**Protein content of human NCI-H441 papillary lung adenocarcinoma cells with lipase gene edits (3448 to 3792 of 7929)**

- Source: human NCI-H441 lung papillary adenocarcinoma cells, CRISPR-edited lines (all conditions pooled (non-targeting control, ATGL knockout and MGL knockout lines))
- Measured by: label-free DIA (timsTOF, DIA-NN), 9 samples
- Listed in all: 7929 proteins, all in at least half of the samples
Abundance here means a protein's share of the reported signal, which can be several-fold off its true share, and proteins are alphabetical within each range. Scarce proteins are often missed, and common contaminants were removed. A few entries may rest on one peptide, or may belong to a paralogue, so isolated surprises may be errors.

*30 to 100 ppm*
{"symbol": "AAMP", "description": "Angio-associated migratory cell protein"}
{"symbol": "ABHD12", "description": "Lysophosphatidylserine lipase ABHD12"}
{"symbol": "ABT1", "description": "Activator of basal transcription 1"}
{"symbol": "ACOX1", "description": "Peroxisomal acyl-coenzyme A oxidase 1"}
{"symbol": "ACP3", "description": "Prostatic acid phosphatase"}
{"symbol": "AGPAT2", "description": "1-acyl-sn-glycerol-3-phosphate acyltransferase beta"}
{"symbol": "AKAP8L", "description": "A-kinase anchor protein 8-like"}
{"symbol": "ALG9", "description": "Alpha-1,2-mannosyltransferase ALG9"}
{"symbol": "AMPD2", "description": "AMP deaminase 2"}
{"symbol": "ANAPC4", "description": "Anaphase-promoting complex subunit 4"}
{"symbol": "ANKLE2", "description": "Ankyrin repeat and LEM domain-containing protein 2"}
{"symbol": "AP1G2", "description": "AP-1 complex subunit gamma-like 2"}
{"symbol": "APAF1", "description": "Apoptotic protease-activating factor 1"}
{"symbol": "APOL2", "description": "Apolipoprotein L2"}
{"symbol": "APOOL", "description": "MICOS complex subunit MIC27"}
{"symbol": "APPL1", "description": "DCC-interacting protein 13-alpha"}
{"symbol": "ARAF", "description": "Serine/threonine-protein kinase A-Raf"}
{"symbol": "ARHGEF12", "description": "Rho guanine nucleotide exchange factor 12"}
{"symbol": "ARHGEF7", "description": "Rho guanine nucleotide exchange factor 7"}
{"symbol": "ARPP19", "description": "cAMP-regulated phosphoprotein 19"}
{"symbol": "ARSA", "description": "Arylsulfatase A"}
{"symbol": "ASH2L", "description": "Set1/Ash2 histone methyltransferase complex subunit ASH2"}
{"symbol": "ATP5MK", "description": "ATP synthase F(0) complex subunit k, mitochondrial"}
{"symbol": "ATP6AP1", "description": "V-type proton ATPase subunit S1"}
{"symbol": "ATPAF2", "description": "ATP synthase mitochondrial F1 complex assembly factor 2"}
{"symbol": "AURKB", "description": "Aurora kinase B"}
{"symbol": "BCL2L1", "description": "Bcl-2-like protein 1"}
{"symbol": "BIN3", "description": "Bridging integrator 3"}
{"symbol": "BIRC6", "description": "Dual E2 ubiquitin-conjugating enzyme/E3 ubiquitin-protein ligase BIRC6"}
{"symbol": "BLOC1S1", "description": "Biogenesis of lysosome-related organelles complex 1 subunit 1"}
{"symbol": "BOLA1", "description": "BolA-like protein 1"}
{"symbol": "BRAF", "description": "Serine/threonine-protein kinase B-raf"}
{"symbol": "BSPRY", "description": "B box and SPRY domain-containing protein"}
{"symbol": "C1GALT1", "description": "Glycoprotein-N-acetylgalactosamine 3-beta-galactosyltransferase 1"}
{"symbol": "C9orf78", "description": "Splicing factor C9orf78"}
{"symbol": "CASK", "description": "Peripheral plasma membrane protein CASK"}
{"symbol": "CBS", "description": "Cystathionine beta-synthase"}
{"symbol": "CCDC12", "description": "Coiled-coil domain-containing protein 12"}
{"symbol": "CCDC137", "description": "Coiled-coil domain-containing protein 137"}
{"symbol": "CCNYL1", "description": "Cyclin-Y-like protein 1"}
{"symbol": "CD320", "description": "CD320 antigen"}
{"symbol": "CDK6", "description": "Cyclin-dependent kinase 6"}
{"symbol": "CENPC", "description": "Centromere protein C"}
{"symbol": "CENPN", "description": "Centromere protein N"}
{"symbol": "CENPQ", "description": "Centromere protein Q"}
{"symbol": "CERT1", "description": "Ceramide transfer protein"}
{"symbol": "CHAF1B", "description": "Chromatin assembly factor 1 subunit B"}
{"symbol": "CHAMP1", "description": "Chromosome alignment-maintaining phosphoprotein 1"}
{"symbol": "CHID1", "description": "Chitinase domain-containing protein 1"}
{"symbol": "CHMP6", "description": "Charged multivesicular body protein 6"}
{"symbol": "CLIC4", "description": "Chloride intracellular channel protein 4"}
{"symbol": "CMC2", "description": "COX assembly mitochondrial protein 2 homolog"}
{"symbol": "CMIP", "description": "C-Maf-inducing protein"}
{"symbol": "CNNM4", "description": "Metal transporter CNNM4"}
{"symbol": "CNOT10", "description": "CCR4-NOT transcription complex subunit 10"}
{"symbol": "CNOT2", "description": "CCR4-NOT transcription complex subunit 2"}
{"symbol": "CNOT4", "description": "CCR4-NOT transcription complex subunit 4"}
{"symbol": "COG8", "description": "Conserved oligomeric Golgi complex subunit 8"}
{"symbol": "COMMD5", "description": "COMM domain-containing protein 5"}
{"symbol": "COMMD9", "description": "COMM domain-containing protein 9"}
{"symbol": "COPS7A", "description": "COP9 signalosome complex subunit 7a"}
{"symbol": "COX15", "description": "Heme A synthase COX15"}
{"symbol": "CRNKL1", "description": "Crooked neck-like protein 1"}
{"symbol": "CSNK1D", "description": "Casein kinase I isoform delta"}
{"symbol": "CUL4A", "description": "Cullin-4A"}
{"symbol": "CWC15", "description": "Spliceosome-associated protein CWC15 homolog"}
{"symbol": "D2HGDH", "description": "D-2-hydroxyglutarate dehydrogenase, mitochondrial"}
{"symbol": "DAP", "description": "Death-associated protein 1"}
{"symbol": "DBR1", "description": "Lariat debranching enzyme"}
{"symbol": "DCAF13", "description": "DDB1- and CUL4-associated factor 13"}
{"symbol": "DCTN4", "description": "Dynactin subunit 4"}
{"symbol": "DDX51", "description": "ATP-dependent RNA helicase DDX51"}
{"symbol": "DHRS7B", "description": "Dehydrogenase/reductase SDR family member 7B"}
{"symbol": "DHX29", "description": "ATP-dependent RNA helicase DHX29"}
{"symbol": "DHX38", "description": "Pre-mRNA-splicing factor ATP-dependent RNA helicase PRP16"}
{"symbol": "DICER1", "description": "Endoribonuclease Dicer"}
{"symbol": "DMAP1", "description": "DNA methyltransferase 1-associated protein 1"}
{"symbol": "DNAJC17", "description": "DnaJ homolog subfamily C member 17"}
{"symbol": "DOCK7", "description": "Dedicator of cytokinesis protein 7"}
{"symbol": "DSP", "description": "Desmoplakin"}
{"symbol": "DUS2", "description": "tRNA-dihydrouridine(20) synthase [NAD(P)+]-like"}
{"symbol": "ECI2", "description": "Enoyl-CoA delta isomerase 2"}
{"symbol": "EIF2AK4", "description": "eIF-2-alpha kinase GCN2"}
{"symbol": "EIF4A2", "description": "Eukaryotic initiation factor 4A-II"}
{"symbol": "EMB", "description": "Embigin"}
{"symbol": "EMC6", "description": "ER membrane protein complex subunit 6"}
{"symbol": "EML3", "description": "Echinoderm microtubule-associated protein-like 3"}
{"symbol": "EPM2AIP1", "description": "EPM2A-interacting protein 1"}
{"symbol": "EPS8L1", "description": "Epidermal growth factor receptor kinase substrate 8-like protein 1"}
{"symbol": "ERBB2", "description": "Receptor tyrosine-protein kinase erbB-2"}
{"symbol": "ERC1", "description": "ELKS/Rab6-interacting/CAST family member 1"}
{"symbol": "ERCC2", "description": "General transcription and DNA repair factor IIH helicase subunit XPD"}
{"symbol": "ERGIC3", "description": "Endoplasmic reticulum-Golgi intermediate compartment protein 3"}
{"symbol": "EXOSC4", "description": "Exosome complex component RRP41"}
{"symbol": "EXPH5", "description": "Exophilin-5"}
{"symbol": "FADD", "description": "FAS-associated death domain protein"}
{"symbol": "FAM133B/FAM133A", "description": "Protein FAM133B"}
{"symbol": "FAM136A", "description": "Protein FAM136A"}
{"symbol": "FAM83A", "description": "Protein FAM83A"}
{"symbol": "FAM83D", "description": "Protein FAM83D"}
{"symbol": "FAM98A", "description": "Protein FAM98A"}
{"symbol": "FAM98C", "description": "Protein FAM98C"}
{"symbol": "FBP1", "description": "Fructose-1,6-bisphosphatase 1"}
{"symbol": "FBXL18", "description": "F-box/LRR-repeat protein 18"}
{"symbol": "FBXL8", "description": "F-box/LRR-repeat protein 8"}
{"symbol": "FBXO4", "description": "F-box only protein 4"}
{"symbol": "FTSJ1", "description": "tRNA (cytidine(32)/guanosine(34)-2'-O)-methyltransferase"}
{"symbol": "FUT6", "description": "4-galactosyl-N-acetylglucosaminide 3-alpha-L-fucosyltransferase FUT6"}
{"symbol": "GABARAP", "description": "Gamma-aminobutyric acid receptor-associated protein"}
{"symbol": "GALC", "description": "Galactocerebrosidase"}
{"symbol": "GDPGP1", "description": "GDP-D-glucose phosphorylase 1"}
{"symbol": "GLB1L2", "description": "Beta-galactosidase-1-like protein 2"}
{"symbol": "GLMN", "description": "Glomulin"}
{"symbol": "GLYR1", "description": "Cytokine-like nuclear factor N-PAC"}
{"symbol": "GNA15", "description": "Guanine nucleotide-binding protein subunit alpha-15"}
{"symbol": "GNE", "description": "Bifunctional UDP-N-acetylglucosamine 2-epimerase/N-acetylmannosamine kinase"}
{"symbol": "GOLGA4", "description": "Golgin subfamily A member 4"}
{"symbol": "GOLT1B", "description": "Vesicle transport protein GOT1B"}
{"symbol": "GOPC", "description": "Golgi-associated PDZ and coiled-coil motif-containing protein"}
{"symbol": "GPALPP1", "description": "GPALPP motifs-containing protein 1"}
{"symbol": "GSTZ1", "description": "Maleylacetoacetate isomerase"}
{"symbol": "GTF2E1", "description": "General transcription factor IIE subunit 1"}
{"symbol": "GTF3C4", "description": "General transcription factor 3C polypeptide 4"}
{"symbol": "GTSE1", "description": "G2 and S phase-expressed protein 1"}
{"symbol": "GULP1", "description": "PTB domain-containing engulfment adapter protein 1"}
{"symbol": "HDAC3", "description": "Histone deacetylase 3"}
{"symbol": "HELLS", "description": "Lymphoid-specific helicase"}
{"symbol": "HLCS", "description": "Biotin--protein ligase"}
{"symbol": "HMGA2", "description": "High mobility group protein HMGI-C"}
{"symbol": "HTATIP2", "description": "Protein HTATIP2"}
{"symbol": "IBA57", "description": "Iron-sulfur cluster assembly factor IBA57, mitochondrial"}
{"symbol": "IDH3B", "description": "Isocitrate dehydrogenase [NAD] subunit beta, mitochondrial"}
{"symbol": "INPP1", "description": "Inositol polyphosphate 1-phosphatase"}
{"symbol": "INTS14", "description": "Integrator complex subunit 14"}
{"symbol": "IRAK1", "description": "Interleukin-1 receptor-associated kinase 1"}
{"symbol": "IRF3", "description": "Interferon regulatory factor 3"}
{"symbol": "ISG20L2", "description": "Interferon-stimulated 20 kDa exonuclease-like 2"}
{"symbol": "IWS1", "description": "Protein IWS1 homolog"}
{"symbol": "KIAA0319L", "description": "Dyslexia-associated protein KIAA0319-like protein"}
{"symbol": "KIFBP", "description": "KIF-binding protein"}
{"symbol": "LARP7", "description": "La-related protein 7"}
{"symbol": "LARS2", "description": "Leucine--tRNA ligase, mitochondrial"}
{"symbol": "LDLR", "description": "Low-density lipoprotein receptor"}
{"symbol": "LGALS8", "description": "Galectin-8"}
{"symbol": "LLGL1", "description": "Lethal(2) giant larvae protein homolog 1"}
{"symbol": "LPCAT3", "description": "Lysophospholipid acyltransferase 5"}
{"symbol": "LTN1", "description": "E3 ubiquitin-protein ligase listerin"}
{"symbol": "MAFF", "description": "Transcription factor MafF"}
{"symbol": "MALT1", "description": "Mucosa-associated lymphoid tissue lymphoma translocation protein 1"}
{"symbol": "MANBA", "description": "Beta-mannosidase"}
{"symbol": "MAP2K2", "description": "Dual specificity mitogen-activated protein kinase kinase 2"}
{"symbol": "MAP3K4", "description": "Mitogen-activated protein kinase kinase kinase 4"}
{"symbol": "MAP7", "description": "Ensconsin"}
{"symbol": "MAPK9", "description": "Mitogen-activated protein kinase 9"}
{"symbol": "MBD2", "description": "Methyl-CpG-binding domain protein 2"}
{"symbol": "MBLAC2", "description": "Acyl-coenzyme A thioesterase MBLAC2"}
{"symbol": "MED10", "description": "Mediator of RNA polymerase II transcription subunit 10"}
{"symbol": "MED15", "description": "Mediator of RNA polymerase II transcription subunit 15"}
{"symbol": "MFF", "description": "Mitochondrial fission factor"}
{"symbol": "MFN1", "description": "Mitofusin-1"}
{"symbol": "MGAT1", "description": "Alpha-1,3-mannosyl-glycoprotein 2-beta-N-acetylglucosaminyltransferase"}
{"symbol": "MGME1", "description": "Mitochondrial genome maintenance exonuclease 1"}
{"symbol": "MICAL3", "description": "[F-actin]-monooxygenase MICAL3"}
{"symbol": "MIPEP", "description": "Mitochondrial intermediate peptidase"}
{"symbol": "MIS12", "description": "Protein MIS12 homolog"}
{"symbol": "MMAB", "description": "Corrinoid adenosyltransferase MMAB"}
{"symbol": "MMGT1", "description": "ER membrane protein complex subunit 5"}
{"symbol": "MPHOSPH10", "description": "U3 small nucleolar ribonucleoprotein protein MPP10"}
{"symbol": "MRPS15", "description": "Small ribosomal subunit protein uS15m"}
{"symbol": "MRPS30", "description": "Large ribosomal subunit protein mL65"}
{"symbol": "MRPS35", "description": "Small ribosomal subunit protein mS35"}
{"symbol": "MTERF4", "description": "Transcription termination factor 4, mitochondrial"}
{"symbol": "MTG2", "description": "Mitochondrial ribosome-associated GTPase 2"}
{"symbol": "MTMR1", "description": "Phosphatidylinositol-3-phosphate phosphatase MTMR1"}
{"symbol": "MTPAP", "description": "Poly(A) RNA polymerase, mitochondrial"}
{"symbol": "MYO19", "description": "Unconventional myosin-XIX"}
{"symbol": "MYO5A", "description": "Unconventional myosin-Va"}
{"symbol": "NADSYN1", "description": "Glutamine-dependent NAD(+) synthetase"}
{"symbol": "NAGLU", "description": "Alpha-N-acetylglucosaminidase"}
{"symbol": "NAT1", "description": "Arylamine N-acetyltransferase 1"}
{"symbol": "NCAPG2", "description": "Condensin-2 complex subunit G2"}
{"symbol": "NDUFS6", "description": "NADH dehydrogenase [ubiquinone] iron-sulfur protein 6, mitochondrial"}
{"symbol": "NECTIN2", "description": "Nectin-2"}
{"symbol": "NEK7", "description": "Serine/threonine-protein kinase Nek7"}
{"symbol": "NFYC", "description": "Nuclear transcription factor Y subunit gamma"}
{"symbol": "NMES1", "description": "Normal mucosa of esophagus-specific gene 1 protein"}
{"symbol": "NOL9", "description": "Polynucleotide 5'-hydroxyl-kinase NOL9"}
{"symbol": "NR2C2AP", "description": "Nuclear receptor 2C2-associated protein"}
{"symbol": "NRP1", "description": "Neuropilin-1"}
{"symbol": "NUDT16L1", "description": "Tudor-interacting repair regulator protein"}
{"symbol": "NUDT4", "description": "Diphosphoinositol polyphosphate phosphohydrolase 2"}
{"symbol": "NUMBL", "description": "Numb-like protein"}
{"symbol": "ORC5", "description": "Origin recognition complex subunit 5"}
{"symbol": "ORMDL1", "description": "ORM1-like protein 1"}
{"symbol": "OSBPL8", "description": "Oxysterol-binding protein-related protein 8"}
{"symbol": "OXA1L", "description": "Mitochondrial inner membrane protein OXA1L"}
{"symbol": "PALS2", "description": "Protein PALS2"}
{"symbol": "PARD3", "description": "Partitioning defective 3 homolog"}
{"symbol": "PCF11", "description": "Pre-mRNA cleavage complex 2 protein Pcf11"}
{"symbol": "PCID2", "description": "PCI domain-containing protein 2"}
{"symbol": "PDE6D", "description": "Retinal rod rhodopsin-sensitive cGMP 3',5'-cyclic phosphodiesterase subunit delta"}
{"symbol": "PKHD1L1", "description": "Fibrocystin-L"}
{"symbol": "PLAA", "description": "Phospholipase A-2-activating protein"}
{"symbol": "PLEKHA7", "description": "Pleckstrin homology domain-containing family A member 7"}
{"symbol": "PLEKHF1", "description": "Pleckstrin homology domain-containing family F member 1"}
{"symbol": "PLK1", "description": "Serine/threonine-protein kinase PLK1"}
{"symbol": "PLPP2", "description": "Phospholipid phosphatase 2"}
{"symbol": "PNKP", "description": "Bifunctional polynucleotide phosphatase/kinase"}
{"symbol": "POGLUT3", "description": "Protein O-glucosyltransferase 3"}
{"symbol": "PPIC", "description": "Peptidyl-prolyl cis-trans isomerase C"}
{"symbol": "PPM1B", "description": "Protein phosphatase 1B"}
{"symbol": "PQBP1", "description": "Polyglutamine-binding protein 1"}
{"symbol": "PRKCA", "description": "Protein kinase C alpha type"}
{"symbol": "PRP4K", "description": "Serine/threonine-protein kinase PRP4 homolog"}
{"symbol": "PRSS8", "description": "Prostasin"}
{"symbol": "PSMF1", "description": "Proteasome inhibitor PI31 subunit"}
{"symbol": "PSMG2", "description": "Proteasome assembly chaperone 2"}
{"symbol": "PTP4A2", "description": "Protein tyrosine phosphatase type IVA 2"}
{"symbol": "PTPMT1", "description": "Phosphatidylglycerophosphatase and protein-tyrosine phosphatase 1"}
{"symbol": "PTPRA", "description": "Receptor-type tyrosine-protein phosphatase alpha"}
{"symbol": "PUDP", "description": "Pseudouridine-5'-phosphatase"}
{"symbol": "PUM3", "description": "Pumilio homolog 3"}
{"symbol": "PVR", "description": "Poliovirus receptor"}
{"symbol": "PWP1", "description": "Periodic tryptophan protein 1 homolog"}
{"symbol": "Q6ZSR9", "description": "Uncharacterized protein FLJ45252"}
{"symbol": "QPCTL", "description": "Glutaminyl-peptide cyclotransferase-like protein"}
{"symbol": "RAB39A", "description": "Ras-related protein Rab-39A"}
{"symbol": "RABEPK", "description": "Rab9 effector protein with kelch motifs"}
{"symbol": "RABGAP1", "description": "Rab GTPase-activating protein 1"}
{"symbol": "RABGEF1", "description": "Rab5 GDP/GTP exchange factor"}
{"symbol": "RABGGTB", "description": "Geranylgeranyl transferase type-2 subunit beta"}
{"symbol": "RAD50", "description": "DNA repair protein RAD50"}
{"symbol": "RAI1", "description": "Retinoic acid-induced protein 1"}
{"symbol": "RBBP9", "description": "Serine hydrolase RBBP9"}
{"symbol": "RBFOX2", "description": "RNA binding protein fox-1 homolog 2"}
{"symbol": "RBM33", "description": "RNA-binding protein 33"}
{"symbol": "RELCH", "description": "RAB11-binding protein RELCH"}
{"symbol": "RIPK2", "description": "Receptor-interacting serine/threonine-protein kinase 2"}
{"symbol": "RNASEH2B", "description": "Ribonuclease H2 subunit B"}
{"symbol": "RNF114", "description": "E3 ubiquitin-protein ligase RNF114"}
{"symbol": "RNF169", "description": "E3 ubiquitin-protein ligase RNF169"}
{"symbol": "ROCK1", "description": "Rho-associated protein kinase 1"}
{"symbol": "RPAP3", "description": "RNA polymerase II-associated protein 3"}
{"symbol": "RPL26L1", "description": "Ribosomal protein uL24-like"}
{"symbol": "RREB1", "description": "Ras-responsive element-binding protein 1"}
{"symbol": "RUFY2", "description": "RUN and FYVE domain-containing protein 2"}
{"symbol": "RXRB", "description": "Retinoic acid receptor RXR-beta"}
{"symbol": "SAP30BP", "description": "SAP30-binding protein"}
{"symbol": "SBNO1", "description": "Protein strawberry notch homolog 1"}
{"symbol": "SCYL2", "description": "SCY1-like protein 2"}
{"symbol": "SELENOT", "description": "Thioredoxin reductase-like selenoprotein T"}
{"symbol": "SESN2", "description": "Sestrin-2"}
{"symbol": "SFT2D3", "description": "Vesicle transport protein SFT2C"}
{"symbol": "SH2D4A", "description": "SH2 domain-containing protein 4A"}
{"symbol": "SH3BGRL2", "description": "SH3 domain-binding glutamic acid-rich-like protein 2"}
{"symbol": "SLAIN2", "description": "SLAIN motif-containing protein 2"}
{"symbol": "SLC25A19", "description": "Mitochondrial thiamine pyrophosphate carrier"}
{"symbol": "SLC27A1", "description": "Long-chain fatty acid transport protein 1"}
{"symbol": "SLC29A1", "description": "Equilibrative nucleoside transporter 1"}
{"symbol": "SLC30A1", "description": "Proton-coupled zinc antiporter SLC30A1"}
{"symbol": "SLC30A7", "description": "Zinc transporter 7"}
{"symbol": "SLC33A1", "description": "Acetyl-coenzyme A transporter 1"}
{"symbol": "SLC38A10", "description": "Solute carrier family 38 member 10"}
{"symbol": "SLC44A2", "description": "Choline transporter-like protein 2"}
{"symbol": "SLC67A1", "description": "Solute carrier family 67 member A1"}
{"symbol": "SMNDC1", "description": "Survival of motor neuron-related-splicing factor 30"}
{"symbol": "SNRPB2", "description": "U2 small nuclear ribonucleoprotein B''"}
{"symbol": "SORL1", "description": "Sortilin-related receptor"}
{"symbol": "SPDL1", "description": "Protein Spindly"}
{"symbol": "SPG21", "description": "Maspardin"}
{"symbol": "SPRYD4", "description": "SPRY domain-containing protein 4"}
{"symbol": "SPTY2D1", "description": "Protein SPT2 homolog"}
{"symbol": "SRA1", "description": "Steroid receptor RNA activator 1"}
{"symbol": "SRFBP1", "description": "Serum response factor-binding protein 1"}
{"symbol": "STAM", "description": "Signal transducing adapter molecule 1"}
{"symbol": "STAM2", "description": "Signal transducing adapter molecule 2"}
{"symbol": "STAT2", "description": "Signal transducer and activator of transcription 2"}
{"symbol": "STEEP1", "description": "STING ER exit protein"}
{"symbol": "STRN", "description": "Striatin"}
{"symbol": "STRN4", "description": "Striatin-4"}
{"symbol": "STX4", "description": "Syntaxin-4"}
{"symbol": "SULT1A3/SULT1A4", "description": "Sulfotransferase 1A3"}
{"symbol": "SYNE2", "description": "Nesprin-2"}
{"symbol": "SYTL1", "description": "Synaptotagmin-like protein 1"}
{"symbol": "TAOK3", "description": "Serine/threonine-protein kinase TAO3"}
{"symbol": "TARBP2", "description": "RISC-loading complex subunit TARBP2"}
{"symbol": "TBC1D23", "description": "TBC1 domain family member 23"}
{"symbol": "TBC1D5", "description": "TBC1 domain family member 5"}
{"symbol": "TCEAL4", "description": "Transcription elongation factor A protein-like 4"}
{"symbol": "TDP1", "description": "Tyrosyl-DNA phosphodiesterase 1"}
{"symbol": "TEX10", "description": "Testis-expressed protein 10"}
{"symbol": "TFB1M", "description": "Dimethyladenosine transferase 1, mitochondrial"}
{"symbol": "THBS1", "description": "Thrombospondin-1"}
{"symbol": "THOC5", "description": "THO complex subunit 5"}
{"symbol": "THOC7", "description": "THO complex subunit 7"}
{"symbol": "TJAP1", "description": "Tight junction-associated protein 1"}
{"symbol": "TMEM115", "description": "Transmembrane protein 115"}
{"symbol": "TMEM192", "description": "Transmembrane protein 192"}
{"symbol": "TMTC3", "description": "Protein O-mannosyl-transferase TMTC3"}
{"symbol": "TNIP1", "description": "TNFAIP3-interacting protein 1"}
{"symbol": "TNS3", "description": "Tensin-3"}
{"symbol": "TOM1", "description": "Target of Myb1 membrane trafficking protein"}
{"symbol": "TP53I11", "description": "Tumor protein p53-inducible protein 11"}
{"symbol": "TPRKB", "description": "EKC/KEOPS complex subunit TPRKB"}
{"symbol": "TRAF2", "description": "TNF receptor-associated factor 2"}
{"symbol": "TRIAP1", "description": "TP53-regulated inhibitor of apoptosis 1"}
{"symbol": "TRIM16", "description": "Tripartite motif-containing protein 16"}
{"symbol": "TRIM27", "description": "Zinc finger protein RFP"}
{"symbol": "TRMT1", "description": "tRNA (guanine(26)-N(2))-dimethyltransferase"}
{"symbol": "TRMT1L", "description": "tRNA (guanine(27)-N(2))-dimethyltransferase"}
{"symbol": "TRRAP", "description": "Transformation/transcription domain-associated protein"}
{"symbol": "TTC27", "description": "Tetratricopeptide repeat protein 27"}
{"symbol": "TUBB6", "description": "Tubulin beta-6 chain"}
{"symbol": "TUBGCP2", "description": "Gamma-tubulin complex component 2"}
{"symbol": "UAP1", "description": "UDP-N-acetylhexosamine pyrophosphorylase"}
{"symbol": "UBE2S", "description": "Ubiquitin-conjugating enzyme E2 S"}
{"symbol": "UBXN4", "description": "UBX domain-containing protein 4"}
{"symbol": "URB1", "description": "Nucleolar pre-ribosomal-associated protein 1"}
{"symbol": "URB2", "description": "Unhealthy ribosome biogenesis protein 2 homolog"}
{"symbol": "URI1", "description": "Unconventional prefoldin RPB5 interactor 1"}
{"symbol": "USP25", "description": "Ubiquitin carboxyl-terminal hydrolase 25"}
{"symbol": "UTP14A", "description": "U3 small nucleolar RNA-associated protein 14 homolog A"}
{"symbol": "UTP20", "description": "Small subunit processome component 20 homolog"}
{"symbol": "UTP23", "description": "rRNA-processing protein UTP23 homolog"}
{"symbol": "VEZT", "description": "Vezatin"}
{"symbol": "VPS33B", "description": "Vacuolar protein sorting-associated protein 33B"}
{"symbol": "VPS35L", "description": "VPS35 endosomal protein-sorting factor-like"}
{"symbol": "VRK2", "description": "Serine/threonine-protein kinase VRK2"}
{"symbol": "WDR6", "description": "tRNA (34-2'-O)-methyltransferase regulator WDR6"}
{"symbol": "WDR75", "description": "WD repeat-containing protein 75"}
{"symbol": "WFS1", "description": "Wolframin"}
{"symbol": "WTAP", "description": "Pre-mRNA-splicing regulator WTAP"}
{"symbol": "XIAP", "description": "E3 ubiquitin-protein ligase XIAP"}
{"symbol": "XPO4", "description": "Exportin-4"}
{"symbol": "XRN1", "description": "5'-3' exoribonuclease 1"}
{"symbol": "YEATS2", "description": "YEATS domain-containing protein 2"}
{"symbol": "YIPF6", "description": "Protein YIPF6"}
{"symbol": "YTHDC1", "description": "YTH domain-containing protein 1"}
{"symbol": "YTHDC2", "description": "3'-5' RNA helicase YTHDC2"}
{"symbol": "ZC3H18", "description": "Zinc finger CCCH domain-containing protein 18"}
{"symbol": "ZC3H4", "description": "Zinc finger CCCH domain-containing protein 4"}
{"symbol": "ZC3H7B", "description": "Zinc finger CCCH domain-containing protein 7B"}
{"symbol": "ZDHHC20", "description": "Palmitoyltransferase ZDHHC20"}
{"symbol": "ZFAND6", "description": "AN1-type zinc finger protein 6"}
{"symbol": "ZFYVE19", "description": "Abscission/NoCut checkpoint regulator"}